## LOC100036778, T-complex protein 1 subunit epsilon in Xenopus laevis

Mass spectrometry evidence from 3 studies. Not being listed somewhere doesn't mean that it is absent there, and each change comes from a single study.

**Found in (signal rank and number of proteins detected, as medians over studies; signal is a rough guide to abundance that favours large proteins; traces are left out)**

• animal cap blastomeres  #410 of 740 (1 study)
• oocytes  #2100 of 5100 (1 study)

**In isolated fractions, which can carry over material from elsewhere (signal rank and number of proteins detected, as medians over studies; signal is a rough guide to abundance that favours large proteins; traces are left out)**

• egg extract, sucrose gradient fraction  #170 of 2000 (1 study)